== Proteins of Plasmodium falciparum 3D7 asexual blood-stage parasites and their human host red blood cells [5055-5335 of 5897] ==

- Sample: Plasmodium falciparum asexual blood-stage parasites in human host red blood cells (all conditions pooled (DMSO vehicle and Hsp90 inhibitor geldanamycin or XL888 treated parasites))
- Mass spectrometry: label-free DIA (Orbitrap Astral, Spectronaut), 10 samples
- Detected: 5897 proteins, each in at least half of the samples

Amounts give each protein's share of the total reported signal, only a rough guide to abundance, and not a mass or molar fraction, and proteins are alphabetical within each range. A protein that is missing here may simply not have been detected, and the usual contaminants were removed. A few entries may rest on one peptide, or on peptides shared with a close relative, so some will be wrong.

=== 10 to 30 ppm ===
Gene name	Protein name	Organism
AARSD1	Alanyl-tRNA editing protein Aarsd1	Homo sapiens
ACADVL	Very long-chain specific acyl-CoA dehydrogenase, mitochondrial	Homo sapiens
ACO2	Aconitate hydratase, mitochondrial	Homo sapiens
AMY2A/AMY1B/AMY1C/…	Pancreatic alpha-amylase	Homo sapiens
AP1S1	AP-1 complex subunit sigma-1A	Homo sapiens
AP3M2/AP3M1	AP-3 complex subunit mu-2	Homo sapiens
ARHGEF37	Rho guanine nucleotide exchange factor 37	Homo sapiens
ARL8B	ADP-ribosylation factor-like protein 8B	Homo sapiens
ATP2B3	Plasma membrane calcium-transporting ATPase 3	Homo sapiens
ATP5PO	ATP synthase peripheral stalk subunit OSCP, mitochondrial	Homo sapiens
ATP6V1F	V-type proton ATPase subunit F	Homo sapiens
BAX	Apoptosis regulator BAX	Homo sapiens
BST2	Bone marrow stromal antigen 2	Homo sapiens
C5AR1	C5a anaphylatoxin chemotactic receptor 1	Homo sapiens
CBFB	Core-binding factor subunit beta	Homo sapiens
CHMP1A	Charged multivesicular body protein 1a	Homo sapiens
COLGALT1	Procollagen galactosyltransferase 1	Homo sapiens
COQ4	Ubiquinone biosynthesis protein COQ4 homolog, mitochondrial	Plasmodium falciparum
CP	Ceruloplasmin	Homo sapiens
CRADD	Death domain-containing protein CRADD	Homo sapiens
CRYZ	Quinone oxidoreductase	Homo sapiens
CSNK1G2	Casein kinase I isoform gamma-2	Homo sapiens
DDX3Y	ATP-dependent RNA helicase DDX3Y	Homo sapiens
DECR1	2,4-dienoyl-CoA reductase [(3E)-enoyl-CoA-producing], mitochondrial	Homo sapiens
DHRS1	Dehydrogenase/reductase SDR family member 1	Homo sapiens
DHRS7	Dehydrogenase/reductase SDR family member 7	Homo sapiens
DNAJC3	DnaJ homolog subfamily C member 3	Homo sapiens
DPEP2	Dipeptidase 2	Homo sapiens
DRG2	Developmentally-regulated GTP-binding protein 2	Homo sapiens
DTD1	D-aminoacyl-tRNA deacylase 1	Homo sapiens
EBP	3-beta-hydroxysteroid-Delta(8),Delta(7)-isomerase	Homo sapiens
EEF1D	Elongation factor 1-delta	Homo sapiens
EFR3A	Protein EFR3 homolog A	Homo sapiens
EIF2B2	Translation initiation factor eIF2B subunit beta	Homo sapiens
EIF2D	Eukaryotic translation initiation factor 2D	Homo sapiens
ERH	Enhancer of rudimentary homolog	Homo sapiens
EWSR1	RNA-binding protein EWS	Homo sapiens
FAHD2A	Oxaloacetate tautomerase FAHD2A, mitochondrial	Homo sapiens
FAM83F	Protein FAM83F	Homo sapiens
FHIP2A	FHF complex subunit HOOK interacting protein 2A	Homo sapiens
FPR1	fMet-Leu-Phe receptor	Homo sapiens
GALK1	Galactokinase	Homo sapiens
GALNT2	Polypeptide N-acetylgalactosaminyltransferase 2	Homo sapiens
GCalpha	Guanylate cyclase alpha	Plasmodium falciparum
GOT2	Aspartate aminotransferase, mitochondrial	Homo sapiens
H1-10	Histone H1.10	Homo sapiens
HIBADH	3-hydroxyisobutyrate dehydrogenase, mitochondrial	Homo sapiens
HNRNPL	Heterogeneous nuclear ribonucleoprotein L	Homo sapiens
HSD17B10	3-hydroxyacyl-CoA dehydrogenase type-2	Homo sapiens
HSPA9	Stress-70 protein, mitochondrial	Homo sapiens
HSPH1	Heat shock protein 105 kDa	Homo sapiens
INPP5B	Type II inositol 1,4,5-trisphosphate 5-phosphatase	Homo sapiens
IQSEC1	IQ motif and SEC7 domain-containing protein 1	Homo sapiens
IRAK4	Interleukin-1 receptor-associated kinase 4	Homo sapiens
IREB2	Iron-responsive element-binding protein 2	Homo sapiens
ISG15	Ubiquitin-like protein ISG15	Homo sapiens
KLC4	Kinesin light chain 4	Homo sapiens
LACTB2	Endoribonuclease LACTB2	Homo sapiens
LMAN2L	VIP36-like protein	Homo sapiens
MARCKSL1	MARCKS-related protein	Homo sapiens
MCA3	Metacaspase-3	Plasmodium falciparum
MECP2	Methyl-CpG-binding protein 2	Homo sapiens
MMS19	MMS19 nucleotide excision repair protein homolog	Homo sapiens
MTMR12	Myotubularin-related protein 12	Homo sapiens
myb1	Myb1 protein	Plasmodium falciparum
MYO1F	Unconventional myosin-If	Homo sapiens
MYO1G	Unconventional myosin-Ig	Homo sapiens
NAA15	N-alpha-acetyltransferase 15, NatA auxiliary subunit	Homo sapiens
NAA50	N-alpha-acetyltransferase 50	Homo sapiens
NADK2	NAD kinase 2, mitochondrial	Homo sapiens
NAMPT	Nicotinamide phosphoribosyltransferase	Homo sapiens
NANP	N-acylneuraminate-9-phosphatase	Homo sapiens
NCAPD2	Condensin complex subunit 1	Homo sapiens
NCAPH	Condensin complex subunit 2	Homo sapiens
NDRG1	Protein NDRG1	Homo sapiens
NDUFV2	NADH dehydrogenase [ubiquinone] flavoprotein 2, mitochondrial	Homo sapiens
NMT2/NMT1	Glycylpeptide N-tetradecanoyltransferase 2	Homo sapiens
NOP14	Nucleolar protein 14	Homo sapiens
NUDCD1	NudC domain-containing protein 1	Homo sapiens
ORM1	Alpha-1-acid glycoprotein 1	Homo sapiens
PANX1	Pannexin-1	Homo sapiens
PCYOX1	Prenylcysteine oxidase 1	Homo sapiens
PCYT2	Ethanolamine-phosphate cytidylyltransferase	Homo sapiens
PF07_0021	Uncharacterized protein PF07_0021	Plasmodium falciparum
PF3D7_0100400	Rifin	Plasmodium falciparum
PF3D7_0101800	Stevor	Plasmodium falciparum
PF3D7_0103400	Putative zinc carboxypeptidase	Plasmodium falciparum
PF3D7_0106200	EF hand domain-containing protein, putative	Plasmodium falciparum
PF3D7_0106500	Uncharacterized protein	Plasmodium falciparum
PF3D7_0202100	Liver stage associated protein 2	Plasmodium falciparum
PF3D7_0301000	Acyl-CoA synthetase	Plasmodium falciparum
PF3D7_0303500	Spindle pole body protein, putative	Plasmodium falciparum
PF3D7_0321700	Microtubule and actin binding protein	Plasmodium falciparum
PF3D7_0405900	Apical sushi protein	Plasmodium falciparum
PF3D7_0414700	GTP-binding protein, putative	Plasmodium falciparum
PF3D7_0500900	non-specific serine/threonine protein kinase	Plasmodium falciparum
PF3D7_0507900	Uncharacterized protein	Plasmodium falciparum
PF3D7_0508900	ERYTHROCYTE MEMBRANE PROTEIN PFEMP3	Plasmodium falciparum
PF3D7_0514100	DNA 3'-5' helicase	Plasmodium falciparum
PF3D7_0518700	mRNA-binding protein PUF1	Plasmodium falciparum
PF3D7_0522600	Inner membrane complex protein	Plasmodium falciparum
PF3D7_0601100	Exported protein family 3	Plasmodium falciparum
PF3D7_0602500	Geranylgeranyl transferase type-2 subunit beta	Plasmodium falciparum
PF3D7_0604000	Uncharacterized protein	Plasmodium falciparum
PF3D7_0605000	Large ribosomal subunit protein uL24c	Plasmodium falciparum
PF3D7_0615500	Cdc2-related protein kinase 5	Plasmodium falciparum
PF3D7_0615900	Protein phosphatase, putative	Plasmodium falciparum
PF3D7_0620700	DnaJ protein, putative	Plasmodium falciparum
PF3D7_0624700	N-acetylglucosaminylphosphatidylinositol deacetylase	Plasmodium falciparum
PF3D7_0627200	Myosin light chain, putative	Plasmodium falciparum
PF3D7_0700500	Rifin	Plasmodium falciparum
PF3D7_0701100	Rifin	Plasmodium falciparum
PF3D7_0704800	Protein phosphatase PPM12, putative	Plasmodium falciparum
PF3D7_0709400	Cg7 protein	Plasmodium falciparum
PF3D7_0714300	protein S-acyltransferase	Plasmodium falciparum
PF3D7_0717600	Uncharacterized protein	Plasmodium falciparum
PF3D7_0720100	Pre-rRNA-processing protein ESF2, putative	Plasmodium falciparum
PF3D7_0724300	Ubiquinone biosynthesis O-methyltransferase, putative	Plasmodium falciparum
PF3D7_0726700	Uncharacterized protein	Plasmodium falciparum
PF3D7_0727700	Uncharacterized protein	Plasmodium falciparum
PF3D7_0806300	Ferlin-like protein, putative	Plasmodium falciparum
PF3D7_0806700	Uncharacterized protein	Plasmodium falciparum
PF3D7_0806900	Uncharacterized protein	Plasmodium falciparum
PF3D7_0810400	Aquaporin, putative	Plasmodium falciparum
PF3D7_0812200	Trypsin-like serine protease, putative	Plasmodium falciparum
PF3D7_0815300	FAD-dependent monooxygenase, putative	Plasmodium falciparum
PF3D7_0815700	Ubiquitin	Plasmodium falciparum
PF3D7_0815900	Dihydrolipoyl dehydrogenase, apicoplast	Plasmodium falciparum
PF3D7_0824300	GTP-binding protein Obg2, putative	Plasmodium falciparum
PF3D7_0905300	Dynein heavy chain, putative	Plasmodium falciparum
PF3D7_0915500	Uncharacterized protein	Plasmodium falciparum
PF3D7_0916900	Zinc finger protein, putative	Plasmodium falciparum
PF3D7_0920400	Symplekin C-terminal domain-containing protein	Plasmodium falciparum
PF3D7_0925300	Proline--tRNA ligase, putative	Plasmodium falciparum
PF3D7_0928300	Uncharacterized protein	Plasmodium falciparum
PF3D7_1002500	thiol oxidase	Plasmodium falciparum
PF3D7_1005900	UOS2 protein	Plasmodium falciparum
PF3D7_1009300	Uncharacterized protein	Plasmodium falciparum
PF3D7_1016800	Plasmodium RESA N-terminal domain-containing protein	Plasmodium falciparum
PF3D7_1017500	Myosin essential light chain ELC	Plasmodium falciparum
PF3D7_1020400	rRNA (Cytosine-C(5))-methyltransferase, putative	Plasmodium falciparum
PF3D7_1029900	Origin recognition complex subunit 3 N-terminal domain-containing protein	Plasmodium falciparum
PF3D7_1031200	MORN repeat-containing protein 1	Plasmodium falciparum
PF3D7_1034500	Symplekin C-terminal domain-containing protein	Plasmodium falciparum
PF3D7_1035100	Merozoite surface protein 6	Plasmodium falciparum
PF3D7_1035900	PUM-HD domain-containing protein	Plasmodium falciparum
PF3D7_1036600.1	Uncharacterized protein	Plasmodium falciparum
PF3D7_1111800	Peptidyl-prolyl cis-trans isomerase, putative	Plasmodium falciparum
PF3D7_1113500	GTP-binding protein, putative	Plasmodium falciparum
PF3D7_1127900	Uncharacterized protein	Plasmodium falciparum
PF3D7_1133300	LEM3/CDC50 family protein, putative	Plasmodium falciparum
PF3D7_1134400	Uncharacterized protein	Plasmodium falciparum
PF3D7_1145300	Cysteine-rich PDZ-binding protein	Plasmodium falciparum
PF3D7_1149300	Serine/threonine protein kinase, FIKK family	Plasmodium falciparum
PF3D7_1200900	Plasmodium RESA N-terminal domain-containing protein	Plasmodium falciparum
PF3D7_1201900	Uncharacterized protein	Plasmodium falciparum
PF3D7_1203600	Holocytochrome c-type synthase	Plasmodium falciparum
PF3D7_1205400	Kelch domain-containing protein, putative	Plasmodium falciparum
PF3D7_1208000	Apicoplast ribosomal protein L29, putative	Plasmodium falciparum
PF3D7_1217300	GTPase Der	Plasmodium falciparum
PF3D7_1217700	Uncharacterized protein	Plasmodium falciparum
PF3D7_1218000	Thrombospondin-related apical membrane protein	Plasmodium falciparum
PF3D7_1222400	AP2 domain transcription factor	Plasmodium falciparum
PF3D7_1227500	Protein SOC2, putative	Plasmodium falciparum
PF3D7_1233400	Abscisic acid G-protein coupled receptor-like domain-containing protein	Plasmodium falciparum
PF3D7_1235200	H(+)-exporting diphosphatase	Plasmodium falciparum
PF3D7_1243800	WD repeat-containing protein 82, putative	Plasmodium falciparum
PF3D7_1244000	Glucose inhibited division protein a homologue, putative	Plasmodium falciparum
PF3D7_1246400	Myosin A tail domain interacting protein	Plasmodium falciparum
PF3D7_1252700	Plasmodium RESA N-terminal domain-containing protein	Plasmodium falciparum
PF3D7_1304700	Cyclin	Plasmodium falciparum
PF3D7_1307900	Tripartite motif protein, putative	Plasmodium falciparum
PF3D7_1313400	ATP-dependent RNA helicase	Plasmodium falciparum
PF3D7_1320200	TBC domain protein, putative	Plasmodium falciparum
PF3D7_1323800	Vacuolar protein sorting-associated protein 52, putative	Plasmodium falciparum
PF3D7_1324500	DEAD box helicase, putative	Plasmodium falciparum
PF3D7_1326600	Uncharacterized protein	Plasmodium falciparum
PF3D7_1328200	Uncharacterized protein	Plasmodium falciparum
PF3D7_1328400	DUF1279 domain-containing protein	Plasmodium falciparum
PF3D7_1331100	DNA polymerase theta, putative	Plasmodium falciparum
PF3D7_1334000	RING zinc finger protein, putative	Plasmodium falciparum
PF3D7_1339600	Uncharacterized protein	Plasmodium falciparum
PF3D7_1344000	Aminomethyltransferase, putative	Plasmodium falciparum
PF3D7_1351200	Uncharacterized protein	Plasmodium falciparum
PF3D7_1351900	Uncharacterized protein	Plasmodium falciparum
PF3D7_1356700	DnaJ protein, putative	Plasmodium falciparum
PF3D7_1368000	Uncharacterized protein	Plasmodium falciparum
PF3D7_1372300	Plasmodium RESA N-terminal domain-containing protein	Plasmodium falciparum
PF3D7_1411800	Tim44-like domain-containing protein	Plasmodium falciparum
PF3D7_1416300	N-acyl-phosphatidylethanolamine-hydrolyzing phospholipase D, putative	Plasmodium falciparum
PF3D7_1422100	Large ribosomal subunit protein bL21m	Plasmodium falciparum
PF3D7_1429700	Mitochondrial ribosomal protein L15, putative	Plasmodium falciparum
PF3D7_1435600	Uncharacterized protein	Plasmodium falciparum
PF3D7_1441700	Mitochondrial inner membrane protease ATP23, putative	Plasmodium falciparum
PF3D7_1441900	General transcription and DNA repair factor IIH subunit TFB5	Plasmodium falciparum
PF3D7_1448900	Uncharacterized protein	Plasmodium falciparum
PF3D7_1450600	S-adenosylmethionine-dependent methyltransferase, putative	Plasmodium falciparum
PF3D7_1452600	Mon2/Sec7/BIG1-like dimerisation and cyclophilin-binding domain-containing protein	Plasmodium falciparum
PF3D7_1453200	Leucine-rich repeat protein	Plasmodium falciparum
PF3D7_1455100	Protein tyrosine phosphatase, putative	Plasmodium falciparum
PF3D7_1459200	WD repeat-containing protein, putative	Plasmodium falciparum
PF3D7_1462400	Uncharacterized protein	Plasmodium falciparum
PF3D7_1466200	Early gametocyte enriched phosphoprotein EGXP	Plasmodium falciparum
PF3D7_1469500	Ubiquitin-conjugating enzyme E2C-binding protein	Plasmodium falciparum
PF3D7_1476000	Plasmodium falciparum erythrocyte membrane protein 1 acidic terminal segment domain-containing protein	Plasmodium falciparum
PF3D7_API04400	DNA-directed RNA polymerase subunit beta	Plasmodium falciparum
PFF0380w	Protein PFF0380w	Plasmodium falciparum
PFS230	Gametocyte surface protein P230	Plasmodium falciparum
PGM3	Phosphoacetylglucosamine mutase	Homo sapiens
PHKA2	Phosphorylase b kinase regulatory subunit alpha, liver isoform	Homo sapiens
PIGK	GPI-anchor transamidase	Homo sapiens
PIK3R4	Phosphoinositide 3-kinase regulatory subunit 4	Homo sapiens
PMRT1	Plasma membrane resident transporter 1	Plasmodium falciparum
PMX	Plasmepsin X	Plasmodium falciparum
PPIE	Peptidyl-prolyl cis-trans isomerase E	Homo sapiens
PPM1A	Protein phosphatase 1A	Homo sapiens
PPP1CB	Serine/threonine-protein phosphatase PP1-beta catalytic subunit	Homo sapiens
PPP4R1	Serine/threonine-protein phosphatase 4 regulatory subunit 1	Homo sapiens
PPP6R2	Serine/threonine-protein phosphatase 6 regulatory subunit 2	Homo sapiens
PRKAG1	5'-AMP-activated protein kinase subunit gamma-1	Homo sapiens
PTPRJ	Receptor-type tyrosine-protein phosphatase eta	Homo sapiens
PVR	Poliovirus receptor	Homo sapiens
PYCARD	Apoptosis-associated speck-like protein containing a CARD	Homo sapiens
PYGB	Glycogen phosphorylase, brain form	Homo sapiens
QSOX2	Sulfhydryl oxidase 2	Homo sapiens
RAB3IL1	Guanine nucleotide exchange factor for Rab-3A	Homo sapiens
RARS1	Arginine--tRNA ligase, cytoplasmic	Homo sapiens
RETREG3	Reticulophagy regulator 3	Homo sapiens
RH5	Reticulocyte-binding protein homolog 5	Plasmodium falciparum
RIPR	Rh5-interacting protein	Plasmodium falciparum
RPL11	Large ribosomal subunit protein uL5	Homo sapiens
RPL15	Large ribosomal subunit protein eL15	Homo sapiens
rpl2	Apicoplast ribosomal protein L2	Plasmodium falciparum
RPL23A	Large ribosomal subunit protein uL23	Homo sapiens
RPL3	Large ribosomal subunit protein uL3	Homo sapiens
RPL7A	Large ribosomal subunit protein eL8	Homo sapiens
RPS2	Small ribosomal subunit protein uS5	Homo sapiens
RPS4X	Small ribosomal subunit protein eS4, X isoform	Homo sapiens
RSPRY1	RING finger and SPRY domain-containing protein 1	Homo sapiens
SDHB	Succinate dehydrogenase [ubiquinone] iron-sulfur subunit, mitochondrial	Homo sapiens
SELENOF	Selenoprotein F	Homo sapiens
SELENOI	Ethanolaminephosphotransferase 1	Homo sapiens
SETVS	Variant-silencing SET domain-containing protein	Plasmodium falciparum
SF3B4	Splicing factor 3B subunit 4	Homo sapiens
SHPK	Sedoheptulokinase	Homo sapiens
SIRPA/SIRPB1	Tyrosine-protein phosphatase non-receptor type substrate 1	Homo sapiens
SLC25A11	Mitochondrial 2-oxoglutarate/malate carrier protein	Homo sapiens
SLCO1B1	Solute carrier organic anion transporter family member 1B1	Homo sapiens
SLFN14	Protein SLFN14	Homo sapiens
SNX5	Sorting nexin-5	Homo sapiens
SOD2	Superoxide dismutase [Mn], mitochondrial	Homo sapiens
SPHK1	Sphingosine kinase 1	Homo sapiens
SPTLC2	Serine palmitoyltransferase 2	Homo sapiens
SRGAP2	SLIT-ROBO Rho GTPase-activating protein 2	Homo sapiens
STK38	Serine/threonine-protein kinase 38	Homo sapiens
STT3B	Dolichyl-diphosphooligosaccharide--protein glycosyltransferase subunit STT3B	Homo sapiens
STX6	Syntaxin-6	Homo sapiens
STX8	Syntaxin-8	Homo sapiens
STXBP5	Syntaxin-binding protein 5	Homo sapiens
SUB2	Subtilisin-like protease 2	Plasmodium falciparum
SUMF2	Inactive C-alpha-formylglycine-generating enzyme 2	Homo sapiens
SUN2	SUN domain-containing protein 2	Homo sapiens
TAB1	TGF-beta-activated kinase 1 and MAP3K7-binding protein 1	Homo sapiens
TAPBP	Tapasin	Homo sapiens
TECPR1	Tectonin beta-propeller repeat-containing protein 1	Homo sapiens
TMEM179B	Transmembrane protein 179B	Homo sapiens
TMEM43	Transmembrane protein 43	Homo sapiens
TMSB4X	Thymosin beta-4	Homo sapiens
TOP2B	DNA topoisomerase 2-beta	Homo sapiens
TOR2A	Torsin-2A	Homo sapiens
TPCN1	Two pore channel protein 1	Homo sapiens
TPD52L2	Tumor protein D54	Homo sapiens
TPM4	Tropomyosin alpha-4 chain	Homo sapiens
TRAPPC1	Trafficking protein particle complex subunit 1	Homo sapiens
UBA6	Ubiquitin-like modifier-activating enzyme 6	Homo sapiens
UQCRH	Cytochrome b-c1 complex subunit 6, mitochondrial	Homo sapiens
USP6NL	USP6 N-terminal-like protein	Homo sapiens
WDR26	WD repeat-containing protein 26	Homo sapiens
XPO5	Exportin-5	Homo sapiens
ZDHHC18	Palmitoyltransferase ZDHHC18	Homo sapiens
ZMPSTE24	CAAX prenyl protease 1 homolog	Homo sapiens